Ptbp2 Polypyrimidine tract-binding protein 2 in Mus musculus

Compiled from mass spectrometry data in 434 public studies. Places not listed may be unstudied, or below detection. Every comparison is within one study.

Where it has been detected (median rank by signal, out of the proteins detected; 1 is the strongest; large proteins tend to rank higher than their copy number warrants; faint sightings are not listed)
- mini-oocytes | #150 of 6000 (1 study)
- round spermatids | #150 of 6100 (2 studies, 100 to 210)
- pluripotent stem cells | #180 of 7000 (1 study)
- neocortex | #220 of 5100 (1 study)
- retinal progenitor cells | #220 of 4700 (1 study)
- forebrain excitatory neurons | #220 of 4700 (1 study)
- cortical neurons (Mus musculus with West Nile virus) | #240 of 4800 (1 study)
- J774A.1 cells | #270 of 5900 (1 study)
- embryonic cerebral cortex | #280 of 6200 (2 studies, 150 to 400)
- MEF cells | #280 of 5100 (1 study)
- IMG microglial cells | #360 of 7700 (2 studies, 250 to 470)
- cone photoreceptors | #140 of 1100 (1 study)
- CD8+ T cells | #360 of 7100 (5 studies, 280 to 4500)
- dentate gyrus granule cell layer | #270 of 3700 (1 study)
- cortical cultures (Mus musculus with Human alphaherpesvirus 1) | #280 of 4100 (1 study)
- germinal vesicle oocytes | #300 of 3800 (2 studies, 180 to 420)
- inhibitory forebrain neurons | #310 of 3800 (1 study)
- testis | #380 of 5200 (9 studies, middle half 220 to 800)
- late 1-cell embryo | #380 of 5200 (2 studies, 370 to 400)
- somites | #460 of 7500 (1 study)
- embryo head | #450 of 7400 (1 study)
- MII oocytes | #380 of 5200 (3 studies, 340 to 450)
- microglia | #440 of 6700 (4 studies, 140 to 2500)
- BMA3.1A7 cells | #400 of 5500 (1 study)
- anterior presomitic mesoderm | #520 of 7500 (1 study)
- neural retina | #490 of 6200 (2 studies, 480 to 490)
- cortical cultures | #340 of 2700 (2 studies, 310 to 370)
- full-grown oocytes | #380 of 3200 (2 studies, 320 to 440)
- intestine | #600 of 7800 (2 studies, 480 to 720)
- posterior presomitic mesoderm | #590 of 7400 (1 study)
- rod photoreceptors | #230 of 1100 (1 study)
- γδT17 cells | #560 of 6100 (1 study)
- cortical neurons | #550 of 4900 (9 studies, middle half 400 to 740)
- femur | #680 of 6200 (1 study)
- late 2-cell embryo | #650 of 5200 (2 studies, 600 to 690)
- oocytes | #400 of 2000 (8 studies, middle half 280 to 530)
- embryo | #670 of 5400 (2 studies, 610 to 730)
- spinal cord stem cell cultures | #640 of 4900 (1 study)
- spermatocytes | #770 of 7000 (1 study)
- primary neurons | #960 of 9200 (1 study)
- neuroblastoma tumor | #920 of 8200 (2 studies, 690 to 1100)
- lung adenocarcinoma cells | #770 of 5500 (1 study)
- retina | #580 of 3000 (16 studies, middle half 430 to 790)
- stomach | #920 of 7700 (3 studies, 690 to 4400)
- head | #800 of 5800 (1 study)
- neural progenitor cells | #520 of 2400 (3 studies, 320 to 910)
- hippocampal CA pyramidal cell layer | #660 of 3800 (1 study)
- metaphase II oocytes | #450 of 1600 (1 study)
- neural stem cells | #710 of 4000 (3 studies, 240 to 870)
- forearm bone | #940 of 6400 (1 study)
- midbrain | #860 of 5100 (1 study)
- 1-cell embryo | #540 of 2000 (2 studies)
- pelvis | #950 of 6100 (1 study)
- muscle stem cells | #970 of 5900 (2 studies, 390 to 1500)
- pancreas | #1100 of 7900 (1 study)
- cerebellum | #870 of 4500 (10 studies, middle half 680 to 920)
- hippocampal neurons | #1100 of 7300 (2 studies, 1000 to 1200)
- astrocytes | #1100 of 6800 (2 studies, 850 to 1300)
- mixed forebrain culture | #780 of 3300 (1 study)
- gonadal white adipocytes | #1200 of 7600 (1 study)
- dentate gyrus | #880 of 3800 (2 studies, 590 to 1200)
- dorsal root ganglion | #1300 of 7900 (3 studies, 1200 to 1400)
- C2C12 myotubes | #1100 of 5400 (2 studies, 790 to 1300)
- cardiac outflow tract | #1100 of 6200 (1 study)
- forebrain | #1300 of 7600 (1 study)
- oocytes and preimplantation embryos | #770 of 2600 (1 study)
- mast cells | #1300 of 6600 (1 study)
- small cell lung cancer cells | #1200 of 5700 (1 study)
- 8-cell embryo | #770 of 2400 (3 studies, 760 to 980)
- pancreatic cancer cells | #1300 of 7100 (1 study)
- spleen | #1400 of 7800 (4 studies, 340 to 4700)
- frontal cortex | #1200 of 5400 (2 studies, 1100 to 1300)
- cerebral cortex | #1100 of 4800 (14 studies, middle half 980 to 1600)
- C2C12 cells | #1300 of 6100 (2 studies, 870 to 1700)
- bone marrow-derived macrophages | #1200 of 5100 (3 studies, 870 to 4100)
- olfactory bulb | #1000 of 3600 (3 studies, 770 to 1400)
- colon | #1600 of 8200 (4 studies, 1200 to 3700)
- cortico-hippocampal neurons | #1100 of 3800 (1 study)
- medial prefrontal cortex | #860 of 2400 (1 study)
- lung tumor | #1200 of 4400 (1 study)
- thalamus | #1600 of 8800 (1 study)
- 4-cell embryo | #800 of 2000 (3 studies, 750 to 930)
- Neuro-2a cells | #1500 of 6900 (3 studies, 840 to 2300)
- cortical GFP-negative cells | #1100 of 3900 (2 studies, 1000 to 1200)
- calvaria | #1200 of 4600 (1 study)
- nucleus pulposus | #1200 of 4300 (1 study)
- nucleus accumbens | #1100 of 3400 (2 studies, 980 to 1100)
- lens fiber cells | #880 of 2400 (1 study)
- 2-cell embryo | #790 of 1800 (2 studies, 730 to 840)
- striatum | #1400 of 5400 (8 studies, middle half 970 to 1800)
- Y1 cells | #1100 of 3400 (1 study)
- prefrontal cortex | #1400 of 5600 (4 studies, 1100 to 2300)
- suprachiasmatic nucleus | #760 of 1500 (1 study)
- morula | #1300 of 4300 (2 studies, 1000 to 1600)
- cortex | #1300 of 4200 (3 studies, 730 to 2400)
- hippocampus | #1300 of 4300 (42 studies, middle half 1200 to 1600)
- kidney medullary cells | #1300 of 4200 (1 study)
- brain | #1400 of 4700 (42 studies, middle half 1100 to 1700)
- hypothalamus | #1600 of 6000 (7 studies, 660 to 2100)
- corpus callosum | #1500 of 5100 (2 studies, 1100 to 1900)
- tail tendon | #1000 of 2300 (1 study)
- tendon | #1000 of 2300 (1 study)
- mIMCD-3 cells | #1600 of 5100 (2 studies, 930 to 2200)
- brainstem | #1600 of 5000 (2 studies, 1300 to 1900)
- cultured hippocampal neurons | #1500 of 4400 (1 study)
- B cells | #1900 of 7200 (2 studies, 1000 to 2800)
- spermatogonia | #1800 of 5900 (2 studies, 1400 to 2200)
- kidney glomerulus | #2200 of 8800 (1 study)
- spinal cord neural stem cells | #1800 of 5400 (1 study)
- blood myeloid cells | #1900 of 6000 (1 study)
- CT26 cells | #1200 of 2100 (1 study)
- NSC-34 cells | #2000 of 6300 (1 study)
- hepatocytes | #2100 of 6600 (3 studies, 2000 to 4600)
- motor cortex | #1200 of 2100 (1 study)
- aortic root | #1300 of 2400 (1 study)
- NIH-3T3 cells | #2000 of 5300 (6 studies, 250 to 3100)
- CGR8 cells | #2200 of 6000 (1 study)
- muscle satellite cells | #1500 of 2700 (1 study)
- hepatoma cells | #2700 of 8600 (1 study)
- NCU10K cells | #1700 of 3600 (1 study)
- Pfa1 cells | #1900 of 4100 (1 study)
- peripheral nerve | #1600 of 2900 (1 study)
- lung fibroblasts | #2500 of 7100 (1 study)
- spinal cord | #1700 of 3400 (4 studies, 1100 to 2500)
- immortalized macrophages | #2200 of 4900 (1 study)
- primary myoblasts | #2200 of 5000 (2 studies, 1700 to 2700)
- blastocyst | #2100 of 4400 (3 studies, 1400 to 2700)
- muscle | #1900 of 3500 (1 study)
- MH22a cells | #2500 of 6300 (1 study)
- liver | #2500 of 6200 (36 studies, middle half 1300 to 3800)
- ventral tegmental area | #1800 of 3200 (1 study)
- fibroblasts | #2600 of 6400 (2 studies, 1000 to 4200)
- Hepa 1-6 cells | #2600 of 6100 (2 studies, 390 to 4700)
- brain endothelial cells | #2300 of 4900 (4 studies, 1100 to 3500)
- embryonic fibroblasts | #2800 of 6500 (17 studies, middle half 1900 to 3400)
- ovary | #3000 of 6900 (2 studies, 2800 to 3100)
- thymus | #3200 of 8000 (1 study)
- skeletal muscle | #2700 of 5600 (4 studies, 1600 to 3100)
- B16-F10 cells | #3100 of 7400 (1 study)
- embryonic stem cells | #2600 of 5100 (20 studies, middle half 1700 to 2900)
- kidney | #3000 of 6700 (11 studies, middle half 2800 to 3800)
- thoracic aorta | #3300 of 7900 (1 study)
- LLC cells | #2800 of 5500 (1 study)
- iKras PDAC cells | #2700 of 5100 (1 study)
- tenocytes | #3000 of 6200 (1 study)
- brown adipose tissue | #3000 of 6000 (5 studies, 1200 to 3400)
- sciatic nerve | #3300 of 7000 (3 studies, 3100 to 4800)
- pancreatic islets | #3700 of 8400 (3 studies, 980 to 4800)
- gastrocnemius muscle | #2500 of 4000 (2 studies, 1700 to 3400)
- heart | #2700 of 4400 (14 studies, middle half 2300 to 3000)
- pancreatic cancer organoids | #2900 of 5100 (1 study)
- colon epithelial cells | #2900 of 4700 (1 study)
- adipose tissue | #3400 of 6500 (1 study)
- soleus muscle | #3000 of 5000 (3 studies, 2500 to 3100)
- visceral adipose tissue | #3400 of 6300 (2 studies, 1000 to 5800)
- left atrium | #3200 of 5300 (2 studies, 3000 to 3300)
- B16 cells | #3300 of 5600 (1 study)
- LM3 cells | #3400 of 5800 (1 study)
- gastruloids | #3200 of 5000 (1 study)
- heart left ventricle | #3200 of 5000 (3 studies, 1700 to 3500)
- right ventricle | #3300 of 5100 (1 study)
- subcutaneous adipose tissue | #3700 of 6200 (2 studies, 1900 to 5600)
- right atrium | #3500 of 5500 (2 studies, 3400 to 3600)
- MIN6 cells | #4400 of 8300 (1 study)
- large intestine | #4200 of 7300 (1 study)
- pancreatic epithelial cells | #3600 of 5400 (1 study)
- T cells | #4200 of 7400 (1 study)
- E0771 cells | #3800 of 6000 (1 study)
- kidney tubules | #4000 of 6600 (1 study)
- cortical astrocytes | #4200 of 6500 (1 study)
- ML-1 cells | #4400 of 7000 (1 study)
- BV-2 cells | #4900 of 8100 (1 study)
- blood progenitor cells | #5200 of 8300 (1 study)

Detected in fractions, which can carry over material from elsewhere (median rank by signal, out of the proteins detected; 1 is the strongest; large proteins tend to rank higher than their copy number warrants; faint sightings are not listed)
- pachytene/diplotene/diakinesis spermatocytes, chromatin | #17 of 2000 (1 study)
- brain, nucleus | #55 of 3100 (1 study)
- pluripotent stem cells, chromatin | #97 of 5600 (1 study)
- brain, pericentric heterochromatin | #74 of 2800 (1 study)
- cortical cultures, culture medium (Mus musculus with Human alphaherpesvirus 1) | #150 of 2600 (1 study)
- mesothelial cells, membranes | #240 of 6000 (1 study)
- cortical cultures, culture medium | #160 of 2500 (1 study)
- leptotene/zygotene spermatocytes, chromatin | #140 of 1700 (1 study)
- retina outer nuclear layer, outer nuclear layer | #200 of 3200 (1 study)
- small intestinal epithelial cells, membranes | #380 of 6400 (1 study)
- frontal cortex, synaptosomes | #270 of 3000 (1 study)
- liver, nucleus | #260 of 2800 (1 study)
- forebrain excitatory neurons, nucleus | #240 of 2100 (1 study)
- cortical neuron soma, soma | #420 of 5800 (1 study)
- retina, membranes | #360 of 4200 (1 study)
- small intestinal epithelial cells, cytosol | #390 of 4900 (1 study)
- C2C12 cells, nucleus | #440 of 5800 (1 study)
- liver, pericentric heterochromatin | #280 of 2100 (1 study)
- retina photoreceptor segments, photoreceptor segments | #520 of 3000 (1 study)
- mesothelial cells, cytosol | #660 of 4200 (1 study)
- C2C12 cells, cytoplasm | #900 of 6900 (1 study)
- embryonic stem cells, nucleus | #890 of 6700 (1 study)
- iKras PDAC cells, RNA-bound proteins (OOPS interface) | #530 of 2200 (1 study)
- epiblast stem cells, chromatin | #830 of 4000 (1 study)
- bone marrow, cytoplasm | #1200 of 7300 (1 study)
- early differentiated embryonic stem cells, chromatin | #940 of 4200 (1 study)
- embryonic stem cells, chromatin | #960 of 4200 (3 studies, 790 to 1100)
- inferior colliculus, synaptosome-enriched P2 fraction | #1100 of 4700 (1 study)
- hippocampus, cytosol | #2100 of 7800 (1 study)

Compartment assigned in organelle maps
- nucleus, non-chromatin | E14TG2a cells
- nucleus | liver

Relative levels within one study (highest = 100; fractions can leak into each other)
- germinal vesicle oocytes 100, metaphase II oocytes 87, 1-cell embryo 67, 2-cell embryo 24, down to blastocyst 3
- brain 100, kidney 29, liver 23
- MII oocytes 100, late 1-cell embryo 82, late 2-cell embryo 46, 8-cell embryo 44, down to blastocyst 24
- brain nucleus 100, brain pericentric heterochromatin 66, liver nucleus 8, liver pericentric heterochromatin 2
- microglia 100, BV-2 cells 18, cultured microglia 3
- brain 100, kidney 22, liver 20
- brain 100, large intestine 25, stomach 22, skeletal muscle 20, down to gonadal adipose tissue 7
- dorsal root ganglion 100, dorsal spinal cord 62, sciatic nerve 29, paw skin 2
- fractions of neural stem cells: nucleus 100, whole 18, cytosol 14

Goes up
- CD8+ T cells from wild-type mice; CD3/CD28 stimulation for 48 h vs not stimulated, Foxk1 knockout: 2.1-fold (n=4)
- mouse embryonic stem cells (E14TG2a) differentiated towards epiblast-like cells; 72 h of epiblast-like cell induction vs untreated: 2.3-fold (n=4)
- mouse E14Tg2a embryonic stem cells; serum/LIF steady state vs 2iL ground state: 1.6-fold (n=3)
- mouse E14Tg2a embryonic stem cells; epiblast-like stem cells (72 h) vs 2iL ground state: 1.8-fold (n=3)
- female 1.8 XX mouse embryonic stem cells; XO vs XX wild type: 1.7-fold (n=6)
- chromatin purified by SPACE from 46C mouse embryonic stem cells; 2i + LIF medium vs serum + LIF medium: 1.9-fold (n=2)
- mouse E14 embryonic stem cells; mTOR inhibitor (48 h) vs untreated: 1.8-fold (n=3)
- mouse embryonic stem cell-derived gastruloids; 48 h vs 0 h: 2.6-fold (n=3)
- mouse embryonic stem cell-derived gastruloids; 72 h vs 0 h: 3.8-fold (n=3)
- mouse embryonic stem cell-derived gastruloids; 96 h vs 0 h: 3.8-fold (n=3)
- mouse embryonic stem cell-derived gastruloids; 120 h vs 0 h: 4.2-fold (n=3)
- hearts of mice; Rbm20-R636Q homozygous (DCM) vs wild type, both given PBS: 1.3-fold (n=4)
- cultured primary mouse mast cells; IgE and IL-33 vs untreated: 1.7-fold (n=4)
- cultured primary mouse mast cells; IL-4 and IL-33 vs untreated: 1.7-fold (n=4)
- cultured primary mouse mast cells; IgE, IL-4 and IL-33 vs untreated: 1.5-fold (n=4)
- allograft tumors of mouse melanoma cells grown in C57BL/6 mice; Ndufs4 knockout vs non-targeting control: 1.4-fold (n=4)
- oocyte-like cells (mini-oocytes) induced in culture from mouse embryonic stem cells vs fully grown oocytes collected from ovaries of mice; 4F mini-oocytes (day 21) vs in vivo fully grown oocytes: 1.6-fold (n=3)
- splenic B cells from adult C57BL/6J mice; fluvastatin pre-treatment vs none, both LPS + IL-4 in cholesterol-free medium: 2-fold (n=4)

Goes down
- blastocysts from C57BL/6J female x PWK/PhJ male mice, cultured in vitro from 8-cell embryos vs full-grown oocytes of C57BL/6J female mice; blastocyst vs full-grown oocyte: 14-fold (n=2)
- brain of C57BL/6J mice; 4 weeks vs 1 week of age: 2.3-fold (n=9)
- mouse embryonic fibroblasts and early iPSC colonies during reprogramming with Yamanaka factors; CYLD-deficient vs wild-type, day 4 of reprogramming: 1.5-fold (n=3)
- mouse embryonic fibroblasts and early iPSC colonies during reprogramming with Yamanaka factors; day 3 vs day 0 of reprogramming, CYLD-deficient: 1.7-fold (n=3)
- heart of young mice; cardiac-specific Cox10 knockout vs wild type: 1.3-fold (n=5)
- inguinal white adipose tissue of adult male C57BL/6J mice; high-fat diet-induced obesity vs chow-fed control: 2.5-fold (n=5)
- mouse oocytes and preimplantation embryos; late 2-cell embryo vs late 1-cell embryo: 1.7-fold (n=3)
- quiescent primary lung fibroblasts from mice, grown to confluence in culture; 450 mOsm/l medium vs 350 mOsm/l control, both at 37 °C: 1.6-fold (n=2)
- neural stem cells differentiated in culture from mouse E14 embryonic stem cells; Mettl9 knockout vs wild type: 2.5-fold (n=3)
- oocytes isolated from mouse ovaries; postnatal day 15 vs day 10: 1.5-fold (n=6)
- testis of 11-month-old male mice; human aromatase overexpression (AROM+) vs wild type: 2.2-fold (n=3)
- testis of six-week-old male C57 mice; NHWD870 (4 mg/kg, 3 weeks) vs untreated: 1.4-fold (n=3)

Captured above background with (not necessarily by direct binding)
- RNA-bound peptides from brain cells of 12-week-old wild-type and R6/2 Huntington's disease model mice; UV cross-linked vs non-cross-linked, wild type: 360-fold (n=5)
- RNA-bound peptides from brain cells of 12-week-old wild-type and R6/2 Huntington's disease model mice; UV cross-linked vs non-cross-linked, R6/2 model: 670-fold (n=5)
- oligo-dT pull-downs of mRNA-bound proteins from mouse mIMCD-3 cells; UV-crosslinked vs non-crosslinked oligo-dT pull-down, normoxia: 5.5-fold (n=4)
- oligo-dT pull-downs of mRNA-bound proteins from mouse mIMCD-3 cells; UV-crosslinked vs non-crosslinked oligo-dT pull-down, hypoxia: 4.9-fold (n=3)
- anti-HA lysosome immunoprecipitates from mouse Neuro-2a neuroblastoma cells; TMEM192-3xHA anti-HA LysoIP vs untagged background, cells without human APOE: 7.2-fold (n=3)
- co-immunoprecipitations from mouse N2A cells expressing HA-tagged human SFPQ variants or empty vector; wild-type SFPQ pull-down vs empty vector: 4.1-fold (n=4)
- co-immunoprecipitations from mouse N2A cells expressing HA-tagged human SFPQ variants or empty vector; altSFPQ pull-down vs empty vector: 3.6-fold (n=4)
- co-immunoprecipitations from mouse N2A cells expressing HA-tagged human SFPQ variants or empty vector; NLS-truncated SFPQ pull-down vs empty vector: 2.8-fold (n=4)
- co-immunoprecipitations from mouse N2A cells expressing HA-tagged human SFPQ variants or empty vector; wild-type SFPQ pull-down vs empty vector, both under oxidative stress: 2.1-fold (n=4)
- streptavidin pull-downs of APEX2-biotinylated proteins from the substantia nigra pars compacta of adult mice with Anxa1-Cre-targeted dopamine neurons; Anxa1-Cre APEX2 pull-down vs Cre-negative control, Lrrk2 G2019S vehicle: 7.8-fold (n=3)

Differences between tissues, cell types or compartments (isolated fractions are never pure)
- Mus musculus; brain capillary fraction vs whole brain lysate: 2.7-fold lower (n=4)
- Mus musculus; isolated brain endothelial cells vs full brain tissue: 4.2-fold lower (n=4)
- Mus musculus; GFP-positive interneurons vs GFP-negative cells, both from sham mice: 1.9-fold higher (n=6)
- Mus musculus; GFP-positive interneurons vs GFP-negative cells, both sham: 1.9-fold higher (n=6)
- Mus musculus; dentate gyrus granule cells vs CA pyramidal cells: 2.6-fold higher (n=2)
- Mus musculus; dorsal spinal cord vs dorsal root ganglia: 1.6-fold lower (n=6)
- FACS-sorted cells from mouse embryonic stem cell-derived gastruloids; BFP-positive vs reporter-negative cells: 2.6-fold lower (n=3)
- FACS-sorted cells from mouse embryonic stem cell-derived gastruloids; RFP-positive vs reporter-negative cells: 1.5-fold lower (n=3)
- Mus musculus; kidney vs brain: 3.5-fold lower (n=2)
- Mus musculus; kidney vs brain: 4.7-fold lower (n=2)
- heart tissue of mice; left atrium vs left ventricle: 1.8-fold higher (n=3)
- Mus musculus; liver vs brain: 4.4-fold lower (n=2)
- Mus musculus; liver vs brain: 5.1-fold lower (n=2)
- Mus musculus nuclear extract; lung vs liver, ZT7: 2.8-fold lower (n=3)
- mouse neural stem cells; nucleus vs whole cell input: 5.5-fold higher (n=4)
- mouse neural stem cells; nucleus vs cytosol: 7.2-fold higher (n=4)
- Mus musculus; outer nuclear layer vs photoreceptor segments, in control mice: 2.7-fold higher (n=6)

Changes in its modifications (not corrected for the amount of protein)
- S308 phosphorylation (Q91Z31): ULK1/ULK2 double knockout mouse embryonic fibroblasts; human ULK1 re-expression vs vector control, both starved in HBSS: 2.2-fold higher (n=5)
- S308 phosphorylation (Q91Z31): mouse NMuMG mammary epithelial cells stably expressing the indicated construct; full-length Fgfr2 overexpression vs GFP: 1.5-fold higher (n=4)
- S308 phosphorylation (Q91Z31): mouse NMuMG mammary epithelial cells stably expressing the indicated construct; Fgfr2 lacking exon 18 overexpression vs GFP: 2.3-fold higher (n=4)
- S308 phosphorylation (Q91Z31): mouse NMuMG mammary epithelial cells stably expressing the indicated construct; Fgfr2 lacking exon 18 vs full-length Fgfr2: 1.5-fold higher (n=4)